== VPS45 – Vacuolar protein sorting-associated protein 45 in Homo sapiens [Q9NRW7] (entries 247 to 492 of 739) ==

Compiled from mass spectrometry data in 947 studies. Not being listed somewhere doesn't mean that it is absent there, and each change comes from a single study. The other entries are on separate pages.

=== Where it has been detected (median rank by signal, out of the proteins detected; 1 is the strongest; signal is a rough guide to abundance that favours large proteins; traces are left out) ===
* Mast97 cells | rank 2700 of 8700 (1 study)
* UPMM2 cells | rank 1600 of 3000 (1 study)
* H441 cells | rank 2500 of 7700 (2 studies, 2200 to 2900)
* right atrium | rank 2100 of 5200 (2 studies, 1800 to 2400)
* adipocytes | rank 1800 of 3700 (2 studies, 1700 to 1800)
* oocytes | rank 1300 of 1900 (1 study)
* glioblastoma primary cells | rank 1600 of 3200 (1 study)
* osteosarcoma cells | rank 2400 of 7100 (1 study)
* kidney organoids | rank 1900 of 4200 (1 study)
* glioblastoma stem cells | rank 1400 of 2500 (1 study)
* OVSAHO cells | rank 2000 of 5000 (1 study)
* bronchial epithelial cells (Homo sapiens with Severe acute respiratory syndrome coronavirus 2) | rank 2100 of 5400 (1 study)
* MDA-MB-435 cells | rank 1300 of 2000 (1 study)
* MAST109 cells | rank 2700 of 8700 (1 study)
* SCaBER cells | rank 2100 of 5400 (1 study)
* telencephalic organoids | rank 2200 of 5900 (1 study)
* exocrine pancreas | rank 2400 of 6700 (1 study)
* pancreas | rank 2300 of 6200 (3 studies, 1500 to 3000)
* neural stem cells | rank 2700 of 8400 (2 studies, 2400 to 3000)
* 1321N1 cells | rank 3100 of 11000 (1 study)
* HSMM-C3 cells | rank 1900 of 4100 (1 study)
* bronchial epithelial cells (Homo sapiens with Severe acute respiratory syndrome-related coronavirus) | rank 2200 of 5400 (1 study)
* CD8+ CAR-T cells | rank 2400 of 6400 (1 study)
* PC-3 cells | rank 2200 of 5800 (10 studies, middle half 1700 to 2500)
* myoblasts (Homo sapiens with Zika virus) | rank 1700 of 3300 (1 study)
* bone marrow mesenchymal stromal cells | rank 2100 of 4800 (2 studies, 2000 to 2100)
* iPSC-derived cardiac cells | rank 2400 of 6800 (1 study)
* articular chondrocytes | rank 2500 of 7200 (1 study)
* stem cell-derived cardiomyocyte aggregates | rank 1900 of 4000 (1 study)
* RD cells | rank 2600 of 7700 (2 studies, 2300 to 2900)
* osteoblasts | rank 2500 of 7100 (1 study)
* skull bone marrow | rank 2000 of 4300 (1 study)
* teratoma | rank 1700 of 3400 (1 study)
* LX-2 cells | rank 2600 of 7300 (2 studies, 1800 to 3400)
* monocyte-derived macrophages | rank 2300 of 5800 (5 studies, 1200 to 2600)
* HSC-6 cells | rank 1700 of 3200 (1 study)
* induced pluripotent stem cells | rank 2600 of 7700 (15 studies, middle half 2100 to 3100)
* 293T cells | rank 2600 of 7600 (1 study)
* brown adipocytes | rank 1700 of 3100 (1 study)
* HEK293 cells | rank 2500 of 6800 (36 studies, middle half 2100 to 2800)
* left atrium | rank 2200 of 5300 (1 study)
* mesenchymal stem cells | rank 2100 of 4800 (4 studies, 1700 to 2600)
* myotubes | rank 2100 of 4800 (1 study)
* OCI-Ly1 cells | rank 2700 of 7900 (1 study)
* MCF10A cells | rank 2500 of 6800 (6 studies, 1600 to 2900)
* HaCaT cells | rank 2600 of 7100 (4 studies, 1700 to 2800)
* RC-K8 cells | rank 2700 of 7800 (1 study)
* 293T cells (Homo sapiens with Severe acute respiratory syndrome coronavirus 2) | rank 2700 of 7600 (1 study)
* Huh7 cells (Homo sapiens with Severe acute respiratory syndrome coronavirus 2) | rank 2700 of 7600 (1 study)
* MDA-MB-231 cells | rank 2300 of 5600 (24 studies, middle half 2000 to 2500)
* UPMM3 cells | rank 1700 of 3200 (1 study)
* ovarian tumor | rank 2600 of 7300 (3 studies, 2000 to 3700)
* LNCaP AI cells | rank 2500 of 6700 (1 study)
* JeKo-1 cells | rank 2300 of 5500 (1 study)
* tumor pericytes | rank 2300 of 5600 (1 study)
* C-28/I2 cells | rank 1900 of 3800 (1 study)
* bone marrow mesenchymal stem cells | rank 2300 of 5500 (2 studies, 2000 to 2600)
* SW1463 cells | rank 2900 of 8600 (1 study)
* OE33 cells | rank 2100 of 4600 (2 studies, 1900 to 2200)
* prostate tumor orthograft (Homo sapiens with Mus musculus) | rank 1700 of 3000 (1 study)
* NCI-H292 cells | rank 1400 of 2000 (1 study)
* HAP1 cells | rank 2600 of 7100 (10 studies, middle half 2300 to 3200)
* Purkinje cells | rank 1800 of 3400 (1 study)
* kidney cortex | rank 2400 of 6200 (1 study)
* UPMD2 cells | rank 1700 of 3200 (1 study)
* testis | rank 2300 of 5700 (1 study)
* SK-N-BE(2) cells | rank 2500 of 6600 (2 studies, 2200 to 2800)
* DU145 cells | rank 2500 of 6200 (2 studies, 2400 to 2500)
* bronchial epithelial cells | rank 2300 of 5500 (1 study)
* A-498 cells | rank 2700 of 7400 (1 study)
* 451Lu cells | rank 2000 of 4000 (1 study)
* HEK293T cells | rank 2400 of 5700 (35 studies, middle half 2000 to 2700)
* mammary epithelial and breast cancer cell lines | rank 2100 of 4300 (1 study)
* gingival fibroblasts (Homo sapiens with Human alphaherpesvirus 1) | rank 2300 of 5200 (1 study)
* HFF-1 cells | rank 2700 of 7200 (2 studies, 1900 to 3400)
* iPSC-derived microglia | rank 2600 of 6700 (2 studies, 2500 to 2600)
* U251 cells | rank 2300 of 5400 (3 studies, 2000 to 2400)
* SEM cells | rank 2900 of 8100 (1 study)
* dental pulp stem cells | rank 2100 of 4400 (1 study)
* lung | rank 2700 of 7300 (4 studies, 1600 to 5500)
* ACH-3P cells | rank 1600 of 2600 (1 study)
* skin fibroblasts | rank 2300 of 5100 (4 studies, 2000 to 3500)
* CaOV3 cells | rank 2300 of 5000 (1 study)
* platelets | rank 1900 of 3500 (5 studies, 1200 to 2200)
* medulla oblongata | rank 1700 of 2900 (1 study)
* HPAF-II cells | rank 2200 of 4900 (1 study)
* BJ fibroblasts | rank 1600 of 2500 (1 study)
* cardiac organoids | rank 2300 of 5200 (2 studies, 1900 to 2700)
* meninges | rank 1800 of 3100 (1 study)
* TIG-3 cells | rank 2600 of 6700 (1 study)
* RPE1 cells | rank 2300 of 5100 (2 studies, 1800 to 2800)
* H460 cells | rank 2600 of 6500 (1 study)
* meibomian gland carcinoma cells | rank 2000 of 3800 (1 study)
* HT-1080 cells | rank 2600 of 6600 (4 studies, 1700 to 2800)
* RKO cells | rank 2700 of 7000 (5 studies, 1500 to 3100)
* urinary bladder | rank 2200 of 4600 (1 study)
* LS180 cells | rank 3400 of 11000 (1 study)
* cartilage chondrocytes | rank 1800 of 3100 (1 study)
* pancreatic islets | rank 2200 of 4700 (3 studies, 2200 to 2400)
* PNT1A cells | rank 2400 of 5300 (1 study)
* NBL-S cells | rank 2000 of 3900 (1 study)
* KCNR cells | rank 3100 of 8700 (1 study)
* choroid plexus organoids | rank 2600 of 6300 (1 study)
* limbal epithelial stem cells | rank 2100 of 4100 (1 study)
* iPSC-derived cardiomyocytes | rank 2600 of 6400 (4 studies, 2400 to 2900)
* ventricular zone | rank 1700 of 2600 (1 study)
* HPNE cells | rank 2300 of 4900 (1 study)
* MD55A3 cells | rank 2900 of 7700 (1 study)
* leukemic stem/progenitor cells | rank 2900 of 7800 (1 study)
* A2780 cells | rank 2800 of 7300 (3 studies, 2800 to 3000)
* breast | rank 2700 of 6600 (2 studies, 2600 to 2800)
* BE(2)-C cells | rank 2900 of 7400 (1 study)
* HEK293A cells | rank 2200 of 4400 (1 study)
* left ventricle myocardium | rank 1700 of 2700 (1 study)
* LS1034 cells | rank 3000 of 7900 (1 study)
* endothelial cells | rank 2200 of 4300 (1 study)
* ReN-derived astrocytes | rank 1600 of 2300 (1 study)
* dermal microvascular endothelial cells | rank 2700 of 6700 (2 studies, 1600 to 3900)
* SW480 and SW620 cells | rank 2000 of 3700 (1 study)
* myocardium | rank 2600 of 6000 (1 study)
* enteroids | rank 2700 of 6300 (1 study)
* A549-ACE2 cells (Homo sapiens with Severe acute respiratory syndrome coronavirus 2) | rank 2500 of 5700 (3 studies, 1600 to 3600)
* intestinal epithelial cell monolayers | rank 2500 of 5500 (1 study)
* intestine | rank 1700 of 2600 (1 study)
* macrophages | rank 2000 of 3600 (2 studies, 1400 to 2600)
* HaCaT cells (Homo sapiens with Human alphaherpesvirus 1) | rank 2600 of 5800 (1 study)
* glioblastoma tumor | rank 1900 of 3100 (1 study)
* A673 cells | rank 2600 of 5900 (2 studies, 2200 to 3000)
* SW620 cells | rank 2800 of 6800 (3 studies, 2600 to 3600)
* jejunal enteroids | rank 2800 of 6700 (1 study)
* SUM159PT cells | rank 2500 of 5600 (5 studies, 2100 to 3300)
* LNCaP cells | rank 2700 of 6100 (6 studies, 1400 to 3000)
* EA.hy926 cells | rank 3000 of 7900 (2 studies, 2500 to 3500)
* high-grade glioma | rank 2300 of 4600 (1 study)
* Caco-2 cells | rank 2700 of 6300 (2 studies, 2700 to 2800)
* HUVEC | rank 2800 of 6500 (5 studies, 2200 to 3700)
* SW480 cells | rank 2800 of 6900 (7 studies, 2100 to 3500)
* keratinocytes | rank 2200 of 4200 (5 studies, 1400 to 2500)
* DLD-1 cells | rank 2800 of 6600 (5 studies, 2300 to 3100)
* MO3.13 cells | rank 1900 of 3200 (1 study)
* SNU-C5 cells (Homo sapiens with Escherichia coli) | rank 3300 of 9100 (1 study)
* SF188 cells | rank 1800 of 2800 (1 study)
* kidney tubulointerstitium | rank 2800 of 6800 (1 study)
* RH36 cells | rank 2300 of 4300 (1 study)
* mature monocyte-derived dendritic cells (Homo sapiens with human herpesvirus 1) | rank 2100 of 3800 (1 study)
* TEX cells | rank 2800 of 6800 (1 study)
* mobilized peripheral blood CD34+ cells | rank 3200 of 8300 (1 study)
* NCI-H2030 cells | rank 2600 of 5600 (2 studies, 2400 to 2800)
* Huh7 cells | rank 3000 of 7400 (9 studies, middle half 2700 to 3500)
* chronic lymphocytic leukemia cells | rank 1900 of 3000 (1 study)
* MDA-MB-468 cells | rank 2700 of 6200 (4 studies, 1300 to 3000)
* skin tumor | rank 2800 of 6500 (1 study)
* A549-ACE2 cells | rank 2600 of 5700 (3 studies, 1500 to 3400)
* A549 cells | rank 2900 of 6700 (22 studies, middle half 2500 to 3000)
* bile duct | rank 2400 of 4600 (1 study)
* Huh1 cells | rank 2700 of 5900 (2 studies, 2200 to 3200)
* thoracic aorta | rank 2900 of 6800 (1 study)
* umbilical vein endothelial cells | rank 2600 of 5600 (4 studies, 1600 to 3600)
* MM.1S cells | rank 2800 of 6400 (6 studies, 2000 to 4100)
* SKOV3-IP1 cells | rank 2800 of 6300 (1 study)
* T-ALL cells | rank 3000 of 7500 (1 study)
* prostate cancer cells | rank 3200 of 8400 (2 studies, 2800 to 3700)
* SK-OV-3 cells | rank 2500 of 4900 (2 studies, 2400 to 2500)
* iPSC-derived myoblasts | rank 2700 of 5700 (1 study)
* AML cells | rank 2700 of 6000 (3 studies, 2200 to 4100)
* Merkel cell carcinoma xenograft tumor (Homo sapiens with Mus musculus) | rank 3700 of 11000 (1 study)
* pluripotent stem cells | rank 2700 of 5600 (1 study)
* Jurkat cells | rank 2900 of 6700 (12 studies, middle half 2700 to 3200)
* SK-N-BE(2)-C cells | rank 2400 of 4700 (1 study)
* gastric cancer cell lines | rank 3100 of 7500 (1 study)
* trophoblast stem cells | rank 2600 of 5200 (2 studies, 2500 to 2600)
* KM12 cells | rank 2600 of 5500 (2 studies, 2500 to 2800)
* LGG275 astrocytoma cells | rank 2600 of 5300 (1 study)
* coronary artery smooth muscle cells | rank 2100 of 3600 (2 studies, 2100 to 2200)
* N/TERT keratinocytes | rank 2400 of 4700 (1 study)
* 143B cells | rank 2400 of 4500 (1 study)
* CD4+CCR6+ T cells | rank 2500 of 5000 (1 study)
* THP-1 macrophages | rank 2700 of 5500 (7 studies, 1600 to 3200)
* A549 cells (Homo sapiens with Simian adenovirus Y25 with Severe acute respiratory syndrome coronavirus 2) | rank 2900 of 6400 (1 study)
* intermediate monocytes | rank 2300 of 4100 (1 study)
* SK-N-SH cells | rank 2100 of 3300 (1 study)
* GP2d cells | rank 3000 of 6700 (1 study)
* K562 cells | rank 2900 of 6200 (19 studies, middle half 2200 to 3500)
* SK-N-SH cells (Homo sapiens with Japanese encephalitis virus) | rank 2000 of 3200 (1 study)
* giant cell tumor of bone cells | rank 3000 of 7000 (1 study)
* ES-2 cells | rank 2500 of 4800 (1 study)
* HEK293T cells (Homo sapiens with Severe acute respiratory syndrome coronavirus 2) | rank 2600 of 5200 (1 study)
* jejunal enterocytes | rank 2900 of 6200 (1 study)
* pancreatic duct-like organoids | rank 2600 of 5200 (2 studies, 2400 to 2800)
* T cells | rank 2600 of 5100 (3 studies, 2100 to 3100)
* trophectoderm-like cells | rank 3400 of 8600 (1 study)
* skin-derived mast cells | rank 2300 of 4100 (1 study)
* HepG2 cells | rank 2900 of 6400 (18 studies, middle half 2400 to 3300)
* skin | rank 2500 of 4700 (5 studies, 1900 to 3300)
* BJ-5ta cells | rank 2900 of 6400 (1 study)
* A549 cells (Homo sapiens with Severe acute respiratory syndrome coronavirus 2) | rank 2900 of 6000 (2 studies, 2800 to 2900)
* LM3 cells | rank 2700 of 5300 (1 study)
* H9 embryonic stem cells | rank 2500 of 4600 (1 study)
* carotid atherosclerotic plaque | rank 2500 of 4400 (1 study)
* HMy2.C1R cells | rank 3300 of 7700 (1 study)
* cardiac microtissues | rank 2000 of 2800 (1 study)
* HBEC3-KT cells | rank 2500 of 4600 (1 study)
* stem cell-derived islets | rank 2500 of 4700 (1 study)
* DAOY cells | rank 2900 of 5900 (2 studies, 2700 to 3000)
* jejunal mucosa | rank 3000 of 6400 (1 study)
* SET-2 cells | rank 2900 of 5900 (1 study)
* SNU-C5 cells | rank 3300 of 8000 (1 study)
* THP-1 cells | rank 2900 of 5900 (12 studies, middle half 2400 to 3100)
* SK-MEL-239 cells | rank 2600 of 4700 (1 study)
* iPS cells | rank 3200 of 7100 (2 studies, 2700 to 3700)
* KGN cells | rank 2500 of 4600 (2 studies, 2100 to 3000)
* Kasumi-1 cells | rank 2500 of 4500 (2 studies, 2000 to 3000)
* colon mucosa | rank 2600 of 4600 (2 studies, 2300 to 2800)
* frontal lobe | rank 2100 of 3000 (1 study)
* U-937 cells | rank 3000 of 6100 (4 studies, 2200 to 3800)
* LS174T cells | rank 2900 of 6000 (1 study)
* low-grade serous ovarian carcinoma cell lines | rank 2800 of 5500 (1 study)
* SK-N-SH cells (Homo sapiens with West Nile virus) | rank 2100 of 3200 (1 study)
* MFM223 and MDA-MB-231 cells | rank 3200 of 6900 (1 study)
* OE19 cells | rank 2200 of 3200 (1 study)
* cholangiocytes | rank 3300 of 7500 (1 study)
* HCT116 cells | rank 3100 of 6700 (19 studies, middle half 2700 to 3400)
* SK-N-SH cells (Homo sapiens with Severe acute respiratory syndrome coronavirus 2) | rank 2600 of 4600 (1 study)
* A549 cells (Homo sapiens with Influenza A virus) | rank 3500 of 8600 (3 studies, 2600 to 3700)
* HLE-B3 cells | rank 2600 of 4600 (1 study)
* metastatic pancreatic ductal adenocarcinoma tumor | rank 3200 of 7000 (1 study)
* aortic endothelial cells | rank 3000 of 6100 (2 studies, 2300 to 3700)
* MM6 cells | rank 2900 of 5900 (1 study)
* AGS cells | rank 2800 of 5300 (3 studies, 2600 to 2800)
* cervical squamous cell carcinoma cells | rank 3000 of 6300 (1 study)
* Caco-2 cells (Homo sapiens with Severe acute respiratory syndrome coronavirus 2) | rank 3000 of 6300 (2 studies, 2700 to 3400)
* tumor | rank 3000 of 6200 (1 study)
* NLF cells | rank 2300 of 3600 (1 study)
* NCI-H929 cells | rank 3500 of 8500 (1 study)
* OCI-AML3 cells | rank 2800 of 5200 (2 studies, 2400 to 3100)
* 3D bone model | rank 2200 of 3300 (1 study)
* HL-60 cells | rank 2900 of 5500 (4 studies, 2000 to 3900)
* kidney tubules | rank 2700 of 5000 (1 study)
* CD34+ hematopoietic stem/progenitor cells | rank 3200 of 7000 (1 study)
* liver endothelial cells | rank 3600 of 8400 (1 study)
* KM12C cells | rank 3200 of 6800 (1 study)
* OPM-2 cells | rank 3500 of 8100 (1 study)
* blood | rank 2300 of 3400 (1 study)
* thyroid gland | rank 2500 of 4100 (2 studies, 2100 to 2900)
* aortic smooth muscle cells | rank 2800 of 5300 (1 study)
* Mono-Mac-6 cells | rank 3100 of 6000 (1 study)